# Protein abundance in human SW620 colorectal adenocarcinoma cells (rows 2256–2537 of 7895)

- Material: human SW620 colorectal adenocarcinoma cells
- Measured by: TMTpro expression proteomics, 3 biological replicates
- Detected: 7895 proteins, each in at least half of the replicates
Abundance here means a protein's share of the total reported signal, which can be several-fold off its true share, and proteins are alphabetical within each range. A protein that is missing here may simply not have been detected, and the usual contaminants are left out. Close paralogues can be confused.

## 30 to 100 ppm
- AAMP (Angio-associated migratory cell protein)
- AARS2 (Alanine--tRNA ligase, mitochondrial)
- ABCB1 (ATP-dependent translocase ABCB1)
- ABCF3 (ATP-binding cassette sub-family F member 3)
- ABHD14B (Putative protein-lysine deacylase ABHD14B)
- ABT1 (Activator of basal transcription 1)
- ACOT13 (Acyl-coenzyme A thioesterase 13)
- ACOT8 (Acyl-coenzyme A thioesterase 8)
- ACYP1 (Acylphosphatase-1)
- AFF4 (AF4/FMR2 family member 4)
- AKT1 (RAC-alpha serine/threonine-protein kinase)
- AKT2 (RAC-beta serine/threonine-protein kinase)
- ANAPC4 (Anaphase-promoting complex subunit 4)
- ANKFY1 (Rabankyrin-5)
- ANKRD28 (Serine/threonine-protein phosphatase 6 regulatory ankyrin repeat subunit A)
- ANO1 (Anoctamin-1)
- ARF6 (ADP-ribosylation factor 6)
- ARIH1 (E3 ubiquitin-protein ligase ARIH1)
- ARMT1 (Damage-control phosphatase ARMT1)
- ATAD1 (Outer mitochondrial transmembrane helix translocase)
- ATAD3B (ATPase family AAA domain-containing protein 3B)
- ATP13A1 (Endoplasmic reticulum transmembrane helix translocase)
- ATP5MG (ATP synthase F(0) complex subunit g, mitochondrial)
- BCKDHA (2-oxoisovalerate dehydrogenase subunit alpha, mitochondrial)
- BRD2 (Bromodomain-containing protein 2)
- BROX (BRO1 domain-containing protein BROX)
- BUD23 (18S rRNA (guanine-N(7))-methyltransferase)
- CAPG (Macrophage-capping protein)
- CASKIN2 (Caskin-2)
- CBL (E3 ubiquitin-protein ligase CBL)
- CCDC137 (Coiled-coil domain-containing protein 137)
- CCDC50 (Coiled-coil domain-containing protein 50)
- CCNB1 (G2/mitotic-specific cyclin-B1)
- CD59 (CD59 glycoprotein)
- CDC16 (Cell division cycle protein 16 homolog)
- CDC27 (Cell division cycle protein 27 homolog)
- CDCP1 (CUB domain-containing protein 1)
- CFAP20 (Cilia- and flagella-associated protein 20)
- CHMP4A (Charged multivesicular body protein 4a)
- CIT (Citron Rho-interacting kinase)
- CLPTM1L (Lipid scramblase CLPTM1L)
- CMBL (Carboxymethylenebutenolidase homolog)
- CMSS1 (Protein CMSS1)
- CNN3 (Calponin-3)
- COA3 (Cytochrome c oxidase assembly factor 3 homolog, mitochondrial)
- CORO7 (Coronin-7)
- CRIP2 (Cysteine-rich protein 2)
- CSNK1A1 (Casein kinase I isoform alpha)
- CST7 (Cystatin-F)
- CTSZ (Cathepsin Z)
- CWF19L1 (CWF19-like protein 1)
- DCAF1 (DDB1- and CUL4-associated factor 1)
- DCTN4 (Dynactin subunit 4)
- DDI2 (Protein DDI1 homolog 2)
- DDX31 (ATP-dependent DNA helicase DDX31)
- DNAJA3 (DnaJ homolog subfamily A member 3, mitochondrial)
- DNAJC11 (DnaJ homolog subfamily C member 11)
- DNTTIP2 (Deoxynucleotidyltransferase terminal-interacting protein 2)
- DPF2 (Zinc finger protein ubi-d4)
- DPH5 (Diphthine methyl ester synthase)
- DUS2 (tRNA-dihydrouridine(20) synthase [NAD(P)+]-like)
- DUS3L (tRNA-dihydrouridine(47) synthase [NAD(P)(+)]-like)
- EDC3 (Enhancer of mRNA-decapping protein 3)
- EEPD1 (Endonuclease/exonuclease/phosphatase family domain-containing protein 1)
- EIF2B4 (Translation initiation factor eIF2B subunit delta)
- EIF4E2 (Eukaryotic translation initiation factor 4E type 2)
- ELP3 (Elongator complex protein 3)
- ENO3 (Beta-enolase)
- ENOPH1 (Enolase-phosphatase E1)
- ENY2 (Transcription and mRNA export factor ENY2)
- ETHE1 (Persulfide dioxygenase ETHE1, mitochondrial)
- EXOC7 (Exocyst complex component 7)
- EXOSC4 (Exosome complex component RRP41)
- EXOSC9 (Exosome complex component RRP45)
- F11R (Junctional adhesion molecule A)
- FAM162A (Protein FAM162A)
- FAR1 (Fatty acyl-CoA reductase 1)
- FASTKD5 (FAST kinase domain-containing protein 5, mitochondrial)
- FDXR (NADPH:adrenodoxin oxidoreductase, mitochondrial)
- FLAD1 (FAD synthase)
- FOXK1 (Forkhead box protein K1)
- FRG1 (Protein FRG1)
- GAK (Cyclin-G-associated kinase)
- GAR1 (H/ACA ribonucleoprotein complex subunit 1)
- GEMIN4 (Gem-associated protein 4)
- GLA (Alpha-galactosidase A)
- GLYR1 (Cytokine-like nuclear factor N-PAC)
- GMFB (Glia maturation factor beta)
- GNAI3 (Guanine nucleotide-binding protein G(i) subunit alpha-3)
- GOLGA2 (Golgin subfamily A member 2)
- GOLGA4 (Golgin subfamily A member 4)
- GOLIM4 (Golgi integral membrane protein 4)
- GPATCH4 (G patch domain-containing protein 4)
- GRHPR (Glyoxylate reductase/hydroxypyruvate reductase)
- GSN (Gelsolin)
- GTF2E2 (Transcription initiation factor IIE subunit beta)
- GTF3C5 (General transcription factor 3C polypeptide 5)
- GTPBP10 (GTP-binding protein 10)
- H3C15 (Histone H3.2)
- HAGH (Hydroxyacylglutathione hydrolase, mitochondrial)
- HEATR3 (HEAT repeat-containing protein 3)
- HEBP2 (Heme-binding protein 2)
- HEXIM1 (Protein HEXIM1)
- HIP1R (Huntingtin-interacting protein 1-related protein)
- HMCES (Abasic site processing protein HMCES)
- HMGA2 (High mobility group protein HMGI-C)
- HMGCS1 (Hydroxymethylglutaryl-CoA synthase, cytoplasmic)
- HTATIP2 (Protein HTATIP2)
- IDH3G (Isocitrate dehydrogenase [NAD] subunit gamma, mitochondrial)
- IKBKG (NF-kappa-B essential modulator)
- IMP3 (U3 small nucleolar ribonucleoprotein protein IMP3)
- IMPDH1 (Inosine-5'-monophosphate dehydrogenase 1)
- IRF2BP1 (Interferon regulatory factor 2-binding protein 1)
- ISY1 (Pre-mRNA-splicing factor ISY1 homolog)
- ITPRID2 (Protein ITPRID2)
- KAT7 (Histone acetyltransferase KAT7)
- KDM2A (Lysine-specific demethylase 2A)
- KPNA1 (Importin subunit alpha-5)
- KPNA3 (Importin subunit alpha-4)
- KPNA6 (Importin subunit alpha-7)
- LAS1L (Ribosomal biogenesis protein LAS1L)
- LEMD3 (Inner nuclear membrane protein Man1)
- LENG8 (Leukocyte receptor cluster member 8)
- LPCAT1 (Lysophosphatidylcholine acyltransferase 1)
- LUC7L (Putative RNA-binding protein Luc7-like 1)
- M6PR (Cation-dependent mannose-6-phosphate receptor)
- MAP4K4 (Mitogen-activated protein kinase kinase kinase kinase 4)
- MAP4K5 (Mitogen-activated protein kinase kinase kinase kinase 5)
- MAP7D2 (MAP7 domain-containing protein 2)
- MAPK13 (Mitogen-activated protein kinase 13)
- MARS2 (Methionine--tRNA ligase, mitochondrial)
- MCCC1 (Methylcrotonoyl-CoA carboxylase subunit alpha, mitochondrial)
- MEPCE (7SK snRNA methylphosphate capping enzyme)
- METTL16 (RNA N(6)-adenosine-methyltransferase METTL16)
- MICOS13 (MICOS complex subunit MIC13)
- MOB1A (MOB kinase activator 1A)
- MORF4L1 (Mortality factor 4-like protein 1)
- MRPL10 (Large ribosomal subunit protein uL10m)
- MRPL16 (Large ribosomal subunit protein uL16m)
- MRPL19 (Large ribosomal subunit protein bL19m)
- MRPL24 (Large ribosomal subunit protein uL24m)
- MRPL43 (Large ribosomal subunit protein mL43)
- MRPL46 (Large ribosomal subunit protein mL46)
- MRPS23 (Small ribosomal subunit protein mS23)
- MRPS35 (Small ribosomal subunit protein mS35)
- MRPS5 (Small ribosomal subunit protein uS5m)
- MRPS7 (Small ribosomal subunit protein uS7m)
- MRRF (Ribosome-recycling factor, mitochondrial)
- MTX1 (Metaxin-1)
- MYH16 (Putative uncharacterized protein MYH16)
- NARS2 (Asparaginyl-tRNA synthetase)
- NBAS (NBAS subunit of NRZ tethering complex)
- NDUFA4 (Cytochrome c oxidase subunit NDUFA4)
- NELFE (Negative elongation factor E)
- NFYC (Nuclear transcription factor Y subunit gamma)
- NGEF (Ephexin-1)
- NHERF2 (Na(+)/H(+) exchange regulatory cofactor NHE-RF2)
- NHP2 (H/ACA ribonucleoprotein complex subunit 2)
- NLE1 (Notchless protein homolog 1)
- NOM1 (Nucleolar MIF4G domain-containing protein 1)
- NOP10 (H/ACA ribonucleoprotein complex subunit 3)
- NOSIP (Nitric oxide synthase-interacting protein)
- NRAS (GTPase NRas)
- NUDCD3 (NudC domain-containing protein 3)
- NUP58 (Nucleoporin p58/p45)
- ODF2 (Outer dense fiber protein 2)
- ORC2 (Origin recognition complex subunit 2)
- OSBPL9 (Oxysterol-binding protein-related protein 9)
- OTULIN (Ubiquitin thioesterase otulin)
- PAIP1 (Polyadenylate-binding protein-interacting protein 1)
- PAK1 (Serine/threonine-protein kinase PAK 1)
- PAK4 (Serine/threonine-protein kinase PAK 4)
- PARG (Poly(ADP-ribose) glycohydrolase)
- PARVA (Alpha-parvin)
- PDLIM1 (PDZ and LIM domain protein 1)
- PDLIM7 (PDZ and LIM domain protein 7)
- PDP1 ([Pyruvate dehydrogenase [acetyl-transferring]]-phosphatase 1, mitochondrial)
- PDPR (Pyruvate dehydrogenase phosphatase regulatory subunit, mitochondrial)
- PELO (Protein pelota homolog)
- PHF14 (PHD finger protein 14)
- PIP4K2C (Phosphatidylinositol 5-phosphate 4-kinase type-2 gamma)
- PITRM1 (Presequence protease, mitochondrial)
- PKN1 (Serine/threonine-protein kinase N1)
- PLBD2 (Putative phospholipase B-like 2)
- PLCB3 (1-phosphatidylinositol 4,5-bisphosphate phosphodiesterase beta-3)
- PLIN2 (Perilipin-2)
- PMVK (Phosphomevalonate kinase)
- POGLUT3 (Protein O-glucosyltransferase 3)
- POLR1C (DNA-directed RNA polymerases I and III subunit RPAC1)
- PPP1CA (Serine/threonine-protein phosphatase PP1-alpha catalytic subunit)
- PPP4R2 (Serine/threonine-protein phosphatase 4 regulatory subunit 2)
- PRIM2 (DNA primase large subunit)
- PRKAA1 (5'-AMP-activated protein kinase catalytic subunit alpha-1)
- PRKACB (cAMP-dependent protein kinase catalytic subunit beta)
- PRRC2B (Protein PRRC2B)
- PTDSS1 (Phosphatidylserine synthase 1)
- PTK2 (Focal adhesion kinase 1)
- PTPN12 (Tyrosine-protein phosphatase non-receptor type 12)
- RAB11FIP1 (Rab11 family-interacting protein 1)
- RAB18 (Ras-related protein Rab-18)
- RAB21 (Ras-related protein Rab-21)
- RABGGTA (Geranylgeranyl transferase type-2 subunit alpha)
- RANBP10 (Ran-binding protein 10)
- RBX1 (E3 ubiquitin-protein ligase RBX1)
- RCL1 (RNA 3'-terminal phosphate cyclase-like protein)
- REPS1 (RalBP1-associated Eps domain-containing protein 1)
- REXO2 (Oligoribonuclease, mitochondrial)
- RNF113A (E3 ubiquitin-protein ligase RNF113A)
- RNPS1 (RNA-binding protein with serine-rich domain 1)
- RPF1 (Ribosome production factor 1)
- RRAS2 (Ras-related protein R-Ras2)
- RTF2 (Replication termination factor 2)
- RUFY1 (RUN and FYVE domain-containing protein 1)
- S100A16 (Protein S100-A16)
- SCLY (Selenocysteine lyase)
- SDF4 (45 kDa calcium-binding protein)
- SEC23A (Protein transport protein Sec23A)
- SEPHS1 (Selenide, water dikinase 1)
- SEPTIN8 (Septin-8)
- SH3BGRL2 (SH3 domain-binding glutamic acid-rich-like protein 2)
- SH3BP1 (SH3 domain-binding protein 1)
- SH3GL1 (Endophilin-A2)
- SHMT1 (Serine hydroxymethyltransferase, cytosolic)
- SIPA1L3 (Signal-induced proliferation-associated 1-like protein 3)
- SKIC3 (Superkiller complex protein 3)
- SLC16A3 (Monocarboxylate transporter 4)
- SLC27A2 (Long-chain fatty acid transport protein 2)
- SLC7A5 (Large neutral amino acids transporter small subunit 1)
- SMPD4 (Sphingomyelin phosphodiesterase 4)
- SOD2 (Superoxide dismutase [Mn], mitochondrial)
- SORL1 (Sortilin-related receptor)
- SP3 (Transcription factor Sp3)
- SPCS3 (Signal peptidase complex subunit 3)
- SSR1 (Translocon-associated protein subunit alpha)
- STAM (Signal transducing adapter molecule 1)
- STXBP1 (Syntaxin-binding protein 1)
- STXBP2 (Syntaxin-binding protein 2)
- SUCLG2 (Succinate--CoA ligase [GDP-forming] subunit beta, mitochondrial)
- SUGP1 (SURP and G-patch domain-containing protein 1)
- SYNE3 (Nesprin-3)
- SYNGR2 (Synaptogyrin-2)
- SYNJ2BP (Synaptojanin-2-binding protein)
- SZRD1 (SUZ RNA-binding domain-containing)
- TACC3 (Transforming acidic coiled-coil-containing protein 3)
- TARS2 (Threonine--tRNA ligase, mitochondrial)
- TFB2M (Dimethyladenosine transferase 2, mitochondrial)
- THOC6 (THO complex subunit 6)
- THUMPD3 (tRNA (guanine(6)-N(2))-methyltransferase THUMP3)
- TK1 (Thymidine kinase, cytosolic)
- TLK2 (Serine/threonine-protein kinase tousled-like 2)
- TMEM214 (Transmembrane protein 214)
- TOE1 (Target of EGR1 protein 1)
- TRAF2 (TNF receptor-associated factor 2)
- TRIM33 (E3 ubiquitin-protein ligase TRIM33)
- TRMT1 (tRNA (guanine(26)-N(2))-dimethyltransferase)
- TSG101 (Tumor susceptibility gene 101 protein)
- TSPAN3 (Tetraspanin-3)
- TTC4 (Tetratricopeptide repeat protein 4)
- UACA (Uveal autoantigen with coiled-coil domains and ankyrin repeats)
- UBE4A (Ubiquitin conjugation factor E4 A)
- UBLCP1 (Ubiquitin-like domain-containing CTD phosphatase 1)
- UIMC1 (BRCA1-A complex subunit RAP80)
- UPF3B (Regulator of nonsense transcripts 3B)
- UQCC2 (Ubiquinol-cytochrome c reductase complex assembly factor 2)
- UQCRFS1 (Cytochrome b-c1 complex subunit Rieske, mitochondrial)
- UQCRQ (Cytochrome b-c1 complex subunit 8)
- URB2 (Unhealthy ribosome biogenesis protein 2 homolog)
- USP24 (Ubiquitin carboxyl-terminal hydrolase 24)
- VAT1 (Synaptic vesicle membrane protein VAT-1 homolog)
- VPS11 (Vacuolar protein sorting-associated protein 11 homolog)
- VPS36 (Vacuolar protein-sorting-associated protein 36)
- WASF2 (Actin-binding protein WASF2)
- WTAP (Pre-mRNA-splicing regulator WTAP)
- YAP1 (Transcriptional coactivator YAP1)
- YJU2 (Splicing factor YJU2)
- YKT6 (Synaptobrevin homolog YKT6)
- YTHDC1 (YTH domain-containing protein 1)
- ZFYVE16 (Zinc finger FYVE domain-containing protein 16)
- ZMAT2 (Zinc finger matrin-type protein 2)
- ZMYM3 (Zinc finger MYM-type protein 3)
- ZNF330 (Zinc finger protein 330)
- ZNF787 (Zinc finger protein 787)